# Vacuolar protein sorting-associated protein 53 homolog (VPS53), Sus scrofa [A0A480L6G7]

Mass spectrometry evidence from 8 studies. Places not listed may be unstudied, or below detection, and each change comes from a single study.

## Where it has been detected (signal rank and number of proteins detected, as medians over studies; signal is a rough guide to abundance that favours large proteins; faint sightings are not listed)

- cerebral cortex; no. 1500 of 4600 (1 study)
- caudate nucleus; no. 1700 of 5100 (1 study)
- pituitary gland; no. 2500 of 6400 (1 study)
- pancreas; no. 2800 of 6900 (1 study)
- cecum; no. 2000 of 3500 (1 study)
- endometrium; no. 2800 of 5100 (1 study)
- lung; no. 3100 of 6100 (1 study)
- anterior pituitary cells; no. 3700 of 6400 (1 study)
- pancreatic ductal organoids; no. 4200 of 8300 (1 study)